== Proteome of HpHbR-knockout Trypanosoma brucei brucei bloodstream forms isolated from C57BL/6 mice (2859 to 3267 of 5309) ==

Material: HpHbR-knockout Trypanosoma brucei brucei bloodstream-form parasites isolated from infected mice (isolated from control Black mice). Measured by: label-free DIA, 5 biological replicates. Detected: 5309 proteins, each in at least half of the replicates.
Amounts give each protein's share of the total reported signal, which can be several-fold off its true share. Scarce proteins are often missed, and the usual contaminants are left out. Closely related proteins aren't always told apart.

Apolipoprotein C-I (Apoc1) from Mus musculus: 23 ppm; deubiquitinating enzyme MINDY, putative (Tb927.9.15450): 23 ppm; NUC130/3NT domain/SDA1, putative (Tb927.5.2660): 22 ppm; RNA-binding protein, putative (Tb927.5.1080): 22 ppm; hypothetical protein, conserved (Tb927.5.2620): 22 ppm; methylglutaconyl-CoA hydratase, mitochondrial precursor, putative (Tb927.10.4000): 22 ppm; transport protein particle (TRAPP) subunit, putative (Tb927.9.13050): 22 ppm; guanosine diphosphatase, putative (Tb927.8.3800): 22 ppm; hypothetical protein, conserved (Tb927.9.2120): 22 ppm.
Vps54-like protein, putative (Tb927.10.8600): 22 ppm; DNA polymerase alpha catalytic subunit (Tb927.8.4880): 22 ppm; hypothetical protein, conserved (Tb927.9.14030): 22 ppm; hypothetical protein, conserved (Tb927.10.8160): 22 ppm; hypothetical protein, conserved (Tb927.2.3000): 22 ppm; RNA-editing 3' terminal uridylyl transferase 1 (Tb927.7.3950): 22 ppm; leucine-rich repeat protein (LRRP), putative (Tb927.3.1770): 22 ppm; kinesin, putative (Tb927.3.3390): 22 ppm; PX domain containing protein, putative (Tb927.4.610): 22 ppm.
hypothetical protein, conserved (Tb927.2.2860): 22 ppm; Spindle pole body protein 1 (Tb927.11.9690): 22 ppm; DNA-directed RNA polymerase II, subunit 9, putative (Tb11.v5.0255): 22 ppm; syntaxin binding protein 1, putative (Tb927.9.1970): 22 ppm; Succinyl-CoA:3-ketoacid coenzyme A transferase, mitochondrial (Tb927.11.2690): 22 ppm; hypothetical protein, conserved (Tb927.7.3700): 22 ppm; hypothetical protein, conserved (Tb927.9.3870): 22 ppm; rRNA processing protein, putative (Tb927.9.15060): 22 ppm; mitochondrial intermediate peptidase (Tb927.10.9820): 22 ppm.
hypothetical protein, conserved (Tb927.8.4590): 22 ppm; Concanavalin A-like lectin/glucanases superfamily/SPRY domain/HECT-domain (ubiquitin-transferase), putative (Tb927.11.3390): 22 ppm; mitochondrial import inner membrane translocase subunit tim17 (Tb927.11.13290): 22 ppm; Ran-binding protein, putative (Tb927.8.3370): 22 ppm; katanin P80 subunit, putative (Tb927.9.9960): 22 ppm; actin-like protein, putative (Tb927.11.10110): 22 ppm; acyl-CoA synthetase, putative (Tb927.6.2010): 22 ppm; hypothetical protein, conserved (Tb927.2.5870): 22 ppm; tRNA (Uracil-5-)-methyltransferase, putative (Tb927.1.3050): 22 ppm.
phosphopantothenoylcysteine synthetase, putative (Tb927.3.1970): 22 ppm; SUMO-interacting motif-containing protein (Tb927.8.770): 22 ppm; leucine-rich repeat-containing protein (Tb927.1.1020): 22 ppm; Ubiquitin-like modifier-activating enzyme ATG7, putative (Tb927.10.11180): 22 ppm; hypothetical protein, conserved (Tb927.10.3670): 22 ppm; hypothetical protein, conserved (Tb927.10.1660): 22 ppm; glycosyltransferase family-like protein, putative (Tb927.11.3900): 22 ppm; Ankyrin repeats (3 copies), putative (Tb927.10.3470): 22 ppm; cdc2-related kinase 10, putative (Tb927.3.4670): 22 ppm.
pyroglutamyl-peptidase I, putative (Tb927.4.2670): 22 ppm; cysteine peptidase, Clan CA, family C19, putative (Tb927.11.12240): 22 ppm; hypothetical protein, conserved (Tb927.11.3160): 22 ppm; Flagellum attachment zone protein 23 (Tb927.3.4710): 22 ppm; hypothetical protein, conserved (Tb927.11.1440): 22 ppm; major facilitator superfamily, putative (Tb927.11.6060): 22 ppm; hypothetical protein, conserved (Tb927.11.15250): 22 ppm; hypothetical protein (Tb927.5.2000): 22 ppm; UBX domain-containing protein (Tb927.3.5320): 22 ppm.
hypothetical protein, conserved (Tb927.6.5010): 22 ppm; IQ domain-containing protein, putative (Tb927.3.5510): 22 ppm; syntaxin, putative (Tb927.3.5570): 22 ppm; DNA topoisomerase IA, putative (Tb927.10.1900): 22 ppm; translation-associated element 2, putative (Tb927.11.13060): 22 ppm; centrosomal protein of 104 kDa (Tb927.10.14880): 22 ppm; phosphoglycerate mutase, putative (Tb927.11.2910): 22 ppm; Enriched in surface-labeled proteome protein 12 (Tb927.7.4230): 22 ppm; ubiquitin activating enzyme (E1) subunit Aos1, putative (Tb11.02.5410): 22 ppm.
leucine-rich repeat-containing protein (Tb927.3.4730): 22 ppm; paraflagellar rod component, putative (Tb927.11.4740): 22 ppm; phosphomevalonate kinase protein, putative (Tb927.9.5170): 22 ppm; mitochondrial ATP synthase subunit k (Tb927.7.840): 22 ppm; cyclic nucleotide-binding domain containing protein, putative (Tb11.v5.0233): 22 ppm; ras-like small GTPase, putative (Tb927.7.3790): 22 ppm; dolichyl-P-Man:GDP-ManGlcNAc2-PP-dolichyl beta-1,4-mannosyltransferase, putative (Tb927.10.13210): 22 ppm; SET domain protein 11 (Tb927.11.5120): 22 ppm; hypothetical protein, conserved (Tb927.11.5640): 22 ppm.
hypothetical protein, conserved (Tb927.6.890): 22 ppm; hypothetical protein, conserved (Tb10.v4.0044): 22 ppm; hypothetical protein, conserved (Tb927.8.4240): 22 ppm; hypothetical protein, conserved (Tb927.3.2640): 22 ppm; hypothetical protein, conserved (Tb927.9.12890): 22 ppm; DEAD-box ATP-dependent RNA helicase, mitochondrial (Tb927.11.8870): 21 ppm; SET domain protein 27 (Tb927.9.13470): 21 ppm; hypothetical protein, conserved (Tb927.8.4270): 21 ppm; cAMP response protein 11 (Tb927.7.2320): 21 ppm.
hypothetical protein, conserved (Tb927.11.11810): 21 ppm; MYND-like zinc finger protein, putative (Tb927.3.2750): 21 ppm; RNA editing associated helicase 2 (REH2): 21 ppm; Domain of unknown function (DUF1767), putative (Tb927.8.2040): 21 ppm; oligomeric golgi complex component 8, putative (Tb927.11.11200): 21 ppm; PQQ-like domain/WD domain, G-beta repeat/Utp21 specific WD40 associated putative domain containing protein, putative (Tb927.11.10480): 21 ppm; hypothetical protein, conserved (Tb927.11.3920): 21 ppm; Cell cycle checkpoint protein RAD1-like, putative (Tb927.1.1060): 21 ppm; palmitoyl acyltransferase 9, putative (Tb927.11.7360): 21 ppm.
nuclear transcription factor, putative (Tb927.3.5640): 21 ppm; Phage tail fibre repeat, putative (Tb927.5.1120): 21 ppm; PHF5-like protein, putative (Tb927.10.7390): 21 ppm; hypothetical protein, conserved (Tb927.11.9650): 21 ppm; hypothetical protein, conserved (Tb927.10.14870): 21 ppm; VHS domain containing protein, putative (Tb927.11.10770): 21 ppm; Dyggve-Melchior-Clausen syndrome protein, putative (Tb927.9.3860): 21 ppm; ER membrane protein complex subunit 4 (Tb927.6.2600): 21 ppm; hypothetical protein, conserved (Tb927.11.8320): 21 ppm.
chaperonin HSP60, mitochondrial precursor, putative (Tb927.6.4090): 21 ppm; RNA-binding protein, putative (Tb927.8.710): 21 ppm; retrotransposon hot spot protein, RHS3, putative (Tb11.v5.0442): 21 ppm; ERV/ALR sulfhydryl oxidase domain-containing protein (Tb927.9.6060): 21 ppm; SUMO-interacting motif-containing protein (Tb927.9.1410): 21 ppm; WD domain, G-beta repeat, putative (Tb927.9.9090): 21 ppm; Cap-specific mRNA (nucleoside-2'-O-)-methyltransferase (Tb927.11.4890): 21 ppm; RNA-editing ligase 2, mitochondrial (REL2): 21 ppm; Peroxin 19 (Tb927.9.12290): 21 ppm.
hypothetical protein, conserved (Tb927.4.2340): 21 ppm; Phosphorylated CTD interacting factor 1 WW domain containing protein, putative (Tb927.8.6220): 21 ppm; survival of motor neuron (SMN)-like protein (Tb927.11.15000): 21 ppm; Zn-finger domain protein, putative (Tb927.3.4220): 21 ppm; T-complex protein 1 subunit alpha (Tcp1) from Mus musculus: 21 ppm; pumillio/PUF RNA binding protein 3 (Tb927.10.310): 21 ppm; MICOS complex subunit 40 (Tb927.8.580): 21 ppm; hypothetical protein, conserved (Tb927.11.15310): 21 ppm; ferredoxin A (Tb927.7.890): 21 ppm.
Elongation factor Ts, mitochondrial, putative (Tb927.3.3630): 21 ppm; hypothetical protein, conserved (Tb927.7.6550): 21 ppm; hypothetical protein, conserved (Tb927.7.750): 21 ppm; hypothetical protein, conserved (Tb927.10.330): 21 ppm; hypothetical protein, conserved (Tb927.11.4230): 21 ppm; predicted zinc finger protein, zinc finger protein, putative (Tb927.9.11870): 21 ppm; methyltransferase domain containing protein, putative (Tb11.v5.0832): 21 ppm; pre-mRNA splicing factor ATP-dependent RNA helicase, putative (Tb927.10.7280): 21 ppm; mitochondrial ribosomal protein L4 (Tb927.11.6000): 21 ppm.
Programmed cell death protein 2, C-terminal putative domain containing protein, putative (Tb11.v5.0487): 21 ppm; Succinate dehydrogenase [ubiquinone] flavoprotein subunit, mitochondrial (Tb927.8.6580): 21 ppm; hypothetical protein, conserved (Tb927.4.5210): 21 ppm; RNA-editing substrate binding complex protein RESC10 (Tb927.7.800): 21 ppm; Checkpoint protein HUS1, putative (Tb927.8.2230): 21 ppm; Vesicle-trafficking protein SEC22, putative (Tb927.10.15130): 21 ppm; nucleolar protein (Tb927.9.2490): 21 ppm; Component of motile flagella 49 (Tb927.7.730): 20 ppm; glycosomal transporter (GAT2) (Tb927.11.3130): 20 ppm.
hypothetical protein, conserved (Tb927.8.7800): 20 ppm; Mitogen-activated protein kinase KFR1 (Tb927.10.7780): 20 ppm; Epiplakin (Eppk1) from Mus musculus: 20 ppm; spliceosome-associated protein, putative (Tb927.6.2000): 20 ppm; hypothetical protein, conserved (Tb927.10.5920): 20 ppm; HMG-box domain containing protein mtHMG44 (Tb927.9.5020): 20 ppm; MSP-A, putative (Tb927.11.7410): 20 ppm; kinesin, putative (Tb927.10.12490): 20 ppm; hypothetical protein, conserved (Tb927.6.3920): 20 ppm.
histone deacetylase 4 (Tb927.5.2900): 20 ppm; histone acetyltransferase, putative (Tb927.11.11530): 20 ppm; ELMO/CED-12 family, putative (Tb11.v5.0191): 20 ppm; kinetoplast polyadenylation/uridylation factor 2 (Tb927.11.14380): 20 ppm; hypothetical protein, conserved (Tb927.11.13080): 20 ppm; dynein light chain, putative, chrX additional, unordered contigs (Tb11.0520): 20 ppm; Endonuclease/Exonuclease/phosphatase family, putative (Tb927.10.3750): 20 ppm; hypothetical protein, conserved (Tb927.8.790): 20 ppm; chaperone protein DnaJ, putative (Tb927.9.8160): 20 ppm.
hypothetical protein, conserved (Tb927.7.6950): 20 ppm; STE/STE11 serine/threonine-protein kinase, putative (Tb927.8.6810): 20 ppm; chaperone protein DnaJ, putative (Tb927.1.1960): 20 ppm; Trans-sialidase (Tb927.8.3540): 20 ppm; hypothetical protein, conserved (Tb927.10.7480): 20 ppm; receptor-type adenylate cyclase GRESAG 4, putative (Tb927.6.310): 20 ppm; mitochondrial RNA binding complex 1 subunit (Tb927.3.1820): 20 ppm; rhomboid-like protein (Tb927.9.8260): 20 ppm; Nodulin-like, putative (Tb927.11.6570): 20 ppm.
ATP-dependent DEAH-box RNA helicase, putative (Tb927.6.740): 20 ppm; hypothetical protein, conserved (Tb927.9.11140): 20 ppm; hypothetical protein, conserved (Tb927.9.4250): 20 ppm; hypothetical protein, conserved (Tb927.11.16450): 20 ppm; Flagellum attachment zone protein 32 (Tb927.9.8650): 20 ppm; ARP2/3 complex subunit, putative (Tb927.2.2900): 20 ppm; inositol/phosphatidylinositol phosphatase, putative (Tb927.9.5680): 20 ppm; UDP-N-acetylglucosamine-dolichyl-phosphate N-acetylglucosaminephosphotransferase, putative (Tb927.11.10450): 20 ppm; actin related protein 2, putative (Tb927.10.15800): 20 ppm.
Nucleolar protein 136 (Tb927.11.9080): 20 ppm; hypothetical protein, conserved (Tb927.9.14260): 20 ppm; RNA-binding protein ZC3H20 (ZC3H20): 20 ppm; hypothetical protein, conserved (Tb927.6.3720): 20 ppm; E3 ubiquitin-protein ligase KCMF1, putative (Tb927.1.1010): 20 ppm; ATP- dependent RNA helicase, putative (Tb927.11.13810): 20 ppm; Gp63-3 surface protease homolog, putative (Tb11.v5.0510): 20 ppm; DNA replication complex GINS protein PSF3 (Tb927.4.4680): 20 ppm; SET domain protein 20 (Tb927.8.2490): 20 ppm.
neurobeachin/beige protein, putative (Tb927.10.6150): 20 ppm; hypothetical protein, conserved (Tb927.8.8110): 20 ppm; Uncharacterized protein (Tb927.1.3810): 20 ppm; chaperone protein DnaJ, putative (Tb927.11.5710): 20 ppm; zinc metallopeptidase, putative (Tb927.10.13510): 20 ppm; hypothetical protein, conserved (Tb927.3.4800): 20 ppm; Histidine phosphatase superfamily (branch 1), putative (Tb927.9.12380): 20 ppm; hypothetical protein, conserved (Tb927.11.11600): 20 ppm; 5'-AMP-activated protein kinase subunit beta (Tb927.8.2450): 20 ppm.
Spindle assembly abnormal protein 6 homolog (Tb927.9.10550): 20 ppm; hypothetical protein, conserved (Tb927.9.2390): 20 ppm; non-canonical purine NTP pyrophosphatase, RdgB/HAM1 family, putative (Tb927.10.9990): 20 ppm; chaperone protein DnaJ, putative (Tb927.8.7010): 20 ppm; EF-hand domain pair, putative (Tb927.4.3330): 20 ppm; Vps51/Vps67, putative (Tb927.10.2130): 20 ppm; PRP38 family, putative (Tb927.3.1270): 20 ppm; phosphatidylinositol 4-kinase, putative, Phosphatidylinositol 3-kinase tor2 (Tb927.4.420): 20 ppm; lipid-like atypical dual specificity phosphatase, putative (Tb927.9.7740): 20 ppm.
VIT family, putative (Tb927.3.4640): 20 ppm; MRP protein, putative (Tb927.11.11730): 20 ppm; hypothetical protein, conserved (Tb927.4.3800): 20 ppm; hypothetical protein, conserved (Tb927.8.4940): 20 ppm; SUMO-interacting motif-containing protein (Tb927.7.5690): 20 ppm; Exportin-5, putative (Tb927.10.7580): 19 ppm; Protein of unknown function (DUF544), putative (Tb927.6.4380): 19 ppm; DNA polymerase theta (helicase domain only), putative (Tb11.v5.0792): 19 ppm; Pentatricopeptide repeat protein (PPR), putative (Tb927.10.810): 19 ppm.
conserved protein, unknown function (Tb927.11.6600): 19 ppm; FLA1-like protein (Tb927.10.6180): 19 ppm; Vacuolar assembly protein vps41 (Tb927.6.2770): 19 ppm; 75 kDa invariant surface glycoprotein, putative (Tb11.v5.0421): 19 ppm; ULK family serine/threonine-protein kinase, putative (Tb927.11.4470): 19 ppm; kinetoplast poly(A) polymerase 1 (Tb927.11.7960): 19 ppm; Mitochondrial import inner membrane translocase subunit TIM50 (Tb927.3.2110): 19 ppm; UDP-Gal or UDP-GlcNAc-dependent glycosyltransferase, putative (Tb11.v5.0880): 19 ppm; p22 protein precursor, putative (Tb927.7.3470): 19 ppm.
hypothetical protein, conserved (Tb927.10.14650): 19 ppm; fatty acyl CoA synthetase 4 (Tb927.9.4230): 19 ppm; hypothetical protein, conserved (Tb927.11.5250): 19 ppm; Tb-291 membrane associated protein, putative (Tb927.11.15490): 19 ppm; hypothetical protein, conserved (Tb927.11.8410): 19 ppm; Flagellum attachment zone protein 41 (Tb927.11.3400): 19 ppm; eukaryotic peptide chain release factor subunit 1, putative (Tb927.7.1710): 19 ppm; Galactose oxidase, central domain containing protein, putative (Tb927.7.3090): 19 ppm; hypothetical protein, conserved (Tb927.2.5970): 19 ppm.
hypothetical protein, conserved (Tb927.3.4250): 19 ppm; Kinetoplast polyadenylation factor 3 (Tb927.9.12770): 19 ppm; hypothetical protein, conserved (Tb927.11.5420): 19 ppm; hypothetical protein, conserved (Tb927.11.5800): 19 ppm; hypothetical protein, conserved (Tb927.10.12120): 19 ppm; ribosome production factor 1, putative (Tb927.11.1050): 19 ppm; ubiquitin carboxyl-terminal hydrolase, putative, cysteine peptidase, Clan CA, family C19, putative (Tb927.6.1110): 19 ppm; Basal body protein (Tb927.8.2590): 19 ppm; Multisite-specific tRNA:(cytosine-C(5))-methyltransferase, putative (Tb927.10.12980): 19 ppm.
hypothetical protein, conserved (Tb927.11.6670): 19 ppm; Beta-2-glycoprotein 1 (Apoh) from Mus musculus: 19 ppm; Rab-GTPase-TBC domain containing protein, putative (Tb927.9.5380): 19 ppm; Ubiquitin family, putative (Tb927.10.2260): 19 ppm; pre-mrna-processing factor 17 (Tb927.3.1930): 19 ppm; homocysteine S-methyltransferase, putative (Tb11.v5.0357): 19 ppm; Flagellum attachment zone protein 13 (Tb927.3.1020): 19 ppm; TBC1 domain family member 20/GTPase, putative (Tb927.1.3220): 19 ppm; thioredoxin (Tb927.9.3370): 19 ppm.
zinc finger protein, RanBP2-type, putative (Tb927.10.5830): 19 ppm; WD repeat and HMG-box DNA-binding protein, putative (Tb927.1.4480): 19 ppm; hypothetical protein, conserved (Tb927.3.4030): 19 ppm; mitochondrial ATP synthase subunit ATPEG4 (Tb927.11.2245): 19 ppm; hypothetical protein, conserved (Tb927.11.13840): 19 ppm; WD domain, G-beta repeat, putative (Tb927.4.1940): 19 ppm; Spt4/RpoE2 zinc finger, putative (Tb927.9.13460): 19 ppm; dephospho-CoA kinase, putative (Tb927.6.710): 19 ppm; histone H3 variant V (Tb927.10.15350): 19 ppm.
acyl-CoA binding protein, putative (Tb927.11.12830): 19 ppm; phosphoserine/threonine/tyrosine-binding protein, putative (Tb927.10.1620): 19 ppm; hypothetical protein, conserved (Tb927.3.4120): 19 ppm; Basal body protein (Tb927.11.15070): 19 ppm; phosphatidylserine synthase, putative (Tb927.7.3760): 19 ppm; Protein C21orf2 homolog, putative (Tb927.10.5130): 19 ppm; hypothetical protein, conserved (Tb927.11.14540): 19 ppm; hypothetical protein (Tb927.5.3370): 19 ppm; TatD related DNase, putative (Tb927.3.2660): 19 ppm.
hypothetical protein, conserved (Tb927.7.5140): 19 ppm; TLC domain containing protein, putative (Tb927.9.2560): 19 ppm; Kinetoplastid kinetochore protein 24 (Tb927.10.4200): 19 ppm; Selenophosphate synthetase 2 (Tb927.10.9410): 19 ppm; hypothetical protein, conserved (Tb927.11.6520): 19 ppm; Mitoribosomal LSU assembly factor 24 (Tb927.6.3600): 19 ppm; Nucleoporin NUP64 (Tb927.4.4310): 19 ppm; Uncharacterized protein (Tb927.7.1630): 19 ppm; zinc-finger of a C2HC-type, putative (Tb927.11.1360): 19 ppm.
leucine-rich repeat protein (LRRP), putative (Tb927.6.1940): 19 ppm; hypothetical protein, conserved (Tb927.11.9240): 19 ppm; Present in the outer mitochondrial membrane proteome 13 (Tb927.11.3100): 19 ppm; hypothetical protein, conserved (Tb927.10.9260): 19 ppm; enolase, putative (Tb927.11.16410): 19 ppm; mitochondrial ATP synthase epsilon chain (Tb927.10.5050): 19 ppm; lipin (Tb927.7.5450): 19 ppm; hypothetical protein, conserved (Tb927.11.6540): 19 ppm; hypothetical protein, conserved (Tb927.11.14170): 19 ppm.
GPI alpha-mannosyltransferase III (Tb927.10.5560): 19 ppm; DNA-directed RNA polymerase I subunit, putative (Tb927.11.10420): 19 ppm; hypothetical protein, conserved (Tb927.8.2350): 19 ppm; RNA-editing substrate binding complex protein RESC5 (Tb927.10.11870): 18 ppm; Domain of unknown function (DUF4475), putative (Tb927.10.13840): 18 ppm; paraflagellar rod component, putative (Tb927.2.3660): 18 ppm; phosphatidylinositol 4-kinase, putative (Tb927.4.1140): 18 ppm; hypothetical protein, conserved (Tb927.7.4350): 18 ppm; chrX additional, unordered contigs, epsilon tubulin (Tb11.0530): 18 ppm.
Uncharacterized protein (Tb11.02.5430): 18 ppm; hypothetical protein, conserved (Tb927.11.4810): 18 ppm; protein farnesyltransferase beta subunit (Tb927.7.460): 18 ppm; choline/ethanolamine phosphotransferase (CEPT) (Tb927.10.8900): 18 ppm; RMI1 domain-containing protein (Tb927.3.1830): 18 ppm; potassium voltage-gated channel, putative (Tb11.v5.0396): 18 ppm; GPI inositol deacylase 2 (Tb927.3.2610): 18 ppm; CS domain/TPR repeat, putative (Tb927.11.16050): 18 ppm; expression site-associated gene 11 (ESAG11) protein, putative (Tb927.3.560): 18 ppm.
exportin-T, putative (Tb927.2.2240): 18 ppm; 60S ribosomal protein L24, putative (Tb927.11.6360): 18 ppm; COP9 signalosome complex subunit 2, putative (Tb927.3.2320): 18 ppm; diphthamide biosynthesis enzyme Dph1/Dph2 domain containing protein, putative (Tb927.11.2630): 18 ppm; Fidgetin, Fidgetin, putative (Tb927.5.1870): 18 ppm; SET domain protein 4 (Tb927.10.11130): 18 ppm; Guide RNA binding complex protein 4 (Tb11.02.5390): 18 ppm; hypothetical protein, conserved (Tb927.9.3620): 18 ppm; PH domain containing protein, putative (Tb927.6.3010): 18 ppm.
hypothetical protein, conserved (Tb927.8.4320): 18 ppm; Beta-lactamase superfamily domain containing protein, putative (Tb927.5.2800): 18 ppm; hypothetical protein, conserved (Tb927.11.4520): 18 ppm; hypothetical protein, conserved (Tb927.11.3190): 18 ppm; REH2-associated factor 2 (H2F2): 18 ppm; mitogen-activated protein kinase kinase 1 (Tb927.3.4860): 18 ppm; Autophagy-related protein 8.2 (Tb927.7.5910): 18 ppm; hypothetical protein, conserved (Tb927.3.3150): 18 ppm; pre-mRNA splicing factor 46, putative (Tb927.10.10170): 18 ppm.
Rab-GTPase-TBC domain containing protein, putative (Tb927.6.1750): 18 ppm; hypothetical protein, conserved (Tb927.11.560): 18 ppm; ubiquitin-conjugating enzyme E2, putative (Tb927.11.13940): 18 ppm; hook complex protein, conserved (Tb927.10.850): 18 ppm; transcription elongation factor 1 homolog (Tb927.1.1630): 18 ppm; Telomere-associated protein 1 (Tb927.11.9870): 18 ppm; hypothetical protein, conserved (Tb927.11.770): 18 ppm; Sybindin-like family, putative (Tb927.11.15930): 18 ppm; STE20-like serine/threonine-protein kinase 2, putative (Tb927.9.12880): 18 ppm.
long-chain-fatty-acid-CoA ligase, putative (Tb927.11.7530): 18 ppm; hypothetical protein, conserved (Tb927.11.6190): 18 ppm; hypothetical protein, conserved (Tb927.4.540): 18 ppm; Plus-3 domain/Zinc finger, C3HC4 type (RING finger), putative (Tb927.11.12440): 18 ppm; hypothetical protein, conserved (Tb927.7.3570): 18 ppm; DNA polymerase epsilon catalytic subunit, putative (Tb927.9.10440): 18 ppm; hypothetical protein, conserved (Tb927.5.4110): 18 ppm; hypothetical protein, conserved (Tb927.2.5220): 18 ppm; hypothetical protein, conserved (Tb11.v5.0597): 18 ppm.
hypothetical protein, conserved (Tb927.8.5300): 18 ppm; hypothetical protein, conserved (Tb927.2.2650): 18 ppm; ATP-dependent DEAD/H RNA helicase, putative (Tb927.5.1560): 18 ppm; Myosin-like protein 1 (Tb927.11.330): 18 ppm; U2 small nuclear ribonucleoprotein B, putative (Tb927.3.3480): 18 ppm; MICOS complex subunit MIC16 (Tb927.11.6470): 18 ppm; Meiotic cell cortex C-terminal pleckstrin homology, putative (Tb927.2.5010): 18 ppm; hypothetical protein, conserved (Tb927.2.4160): 18 ppm; SNF2 DNA repair protein, putative (Tb927.3.5440): 18 ppm.
ATP-dependent DEAD/H RNA helicase, putative (Tb927.9.10960): 18 ppm; ATP synthase subunit, putative (Tb927.1.3820): 18 ppm; WD40 repeat-containing protein (Tb927.10.6000): 18 ppm; U3 small nuclear ribonucleoprotein (snRNP), putative (Tb927.6.2780): 18 ppm; Uncharacterized protein (Tb11.v5.0426): 18 ppm; cyclin dependent kinases regulatory subunit, putative (Tb927.11.16390): 18 ppm; hypothetical protein, conserved (Tb927.4.1150): 18 ppm; cytochrome b5-dependent oleate desaturase (Tb927.2.3080): 18 ppm; arginine N-methyltransferase, type I (Tb927.5.3960): 18 ppm.
WD domain, G-beta repeat, putative (Tb927.10.11400): 18 ppm; formin-like protein (Tb927.11.5740): 18 ppm; nucleolar mif4g domain-containing protein 1 (Tb927.6.2650): 18 ppm; kinesin, putative (Tb11.v5.0434): 18 ppm; ubiquitin carboxyl-terminal hydrolase, putative (Tb927.11.16100): 18 ppm; hypothetical protein, conserved (Tb927.11.10550): 18 ppm; nucleolar RNA-binding protein, putative (Tb927.8.750): 17 ppm; hypothetical protein, conserved (Tb927.3.3250): 17 ppm; ATP-dependent DNA helicase, putative (Tb927.11.12600): 17 ppm.
3-methylcrotonoyl-CoA carboxylase beta subunit, putative (Tb927.11.6630): 17 ppm; hypothetical protein, conserved (Tb927.5.2500): 17 ppm; hypothetical protein, conserved (Tb927.5.3630): 17 ppm; Golgi complex component 7 (COG7), putative (Tb927.7.450): 17 ppm; NADPH-dependent diflavin oxidoreductase 1 (Tb927.4.1950): 17 ppm; synaptojanin, putative (Tb927.7.3490): 17 ppm; hypothetical protein, conserved (Tb11.v5.0203): 17 ppm; GDP-mannose 4,6 dehydratase (Tb927.10.15490): 17 ppm; DNA replication licensing factor MCM2 (Tb927.11.7860): 17 ppm.
Kinetochore interacting protein 3 (Tb927.10.6700): 17 ppm; calcium/calmodulin-dependent protein kinase, putative (Tb927.7.6220): 17 ppm; ER degradation-enhancing alpha-mannosidase-like protein 1, putative (Tb927.8.2910): 17 ppm; Enriched in surface-labeled proteome protein 4 (Tb927.5.4010): 17 ppm; ferredoxin B (Tb927.4.4980): 17 ppm; cysteine desulfurase (Tb927.11.1670): 17 ppm; RNA-binding protein, putative (Tb927.3.3940): 17 ppm; ubiquitin-conjugating enzyme, putative (Tb927.2.3720): 17 ppm; Vps23 core domain containing protein, putative (Tb927.11.14230): 17 ppm.
casein kinase 1, putative (Tb927.3.1630): 17 ppm; hypothetical protein, conserved (Tb927.8.3810): 17 ppm; hypothetical protein, conserved (Tb927.11.13490): 17 ppm; DNA-directed RNA polymerase III subunit RPC5, putative (Tb927.11.3480): 17 ppm; microtubule inner protein MC8 (Tb927.11.2770): 17 ppm; hypothetical protein, conserved (Tb927.11.15740): 17 ppm; hypothetical protein, conserved (Tb927.6.2560): 17 ppm; protein phosphatase 2C, putative (Tb927.11.14910): 17 ppm; RNA methyltransferase, putative (Tb927.11.15830): 17 ppm.
MICOS complex subunit MIC60 (Tb927.9.10160): 17 ppm; Cardiolipin-dependent protein 43kDa (Tb927.4.330): 17 ppm; hypothetical protein, conserved (Tb11.v5.0507): 17 ppm; ABC transporter, putative (Tb927.6.2810): 17 ppm; Cytokinesis initiation factor 3 (Tb927.10.13100): 17 ppm; RNA-binding protein, putative (Tb927.11.16020): 17 ppm; thioredoxin, putative (Tb927.9.12330): 17 ppm; Raptor N-terminal CASPase like domain containing protein, putative (Tb927.1.2190): 17 ppm; DNA polymerase alpha/epsilon subunit B, putative (Tb927.11.14890): 17 ppm.
mitochondrial ATP synthase subunit ATPTB12 (Tb927.5.3090): 17 ppm; MSP-A, putative, chrXI additional, unordered contigs (Tb11.0370): 17 ppm; hypothetical protein, conserved (Tb927.5.1590): 17 ppm; S-adenosyl-L-methionine-dependent tRNA 4-demethylwyosine synthase, putative (Tb927.7.7130): 17 ppm; hypothetical protein, conserved (Tb927.8.4560): 17 ppm; hypothetical protein, conserved (Tb927.11.12260): 17 ppm; hypothetical protein, conserved (Tb927.8.2570): 17 ppm; procyclic-enriched flagellar receptor adenylate cyclase 2 (Tb927.10.16190): 17 ppm; haloacid dehalogenase hydrolase, putative (Tb927.11.7370): 17 ppm.
Tb927.11.940: 17 ppm; C2 domain-containing protein (Tb11.01.2730): 17 ppm; CobW/HypB/UreG, nucleotide-binding domain containing protein, putative (Tb927.11.9490): 17 ppm; splicing factor Prp31 (Tb927.10.10700): 17 ppm.